== EIF2B4 – eukaryotic translation initiation factor 2B, subunit 4 delta, 67kDa in Equus caballus ==

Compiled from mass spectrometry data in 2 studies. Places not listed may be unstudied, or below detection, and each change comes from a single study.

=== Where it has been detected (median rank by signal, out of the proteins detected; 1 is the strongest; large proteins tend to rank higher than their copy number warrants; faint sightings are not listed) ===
  right atrium | #2600 of 4800 (1 study)
  myofibroblasts | #2300 of 3200 (1 study)
  right ventricle | #2700 of 4600 (1 study)
  left atrium | #2800 of 4500 (1 study)
  left ventricle | #2800 of 4500 (1 study)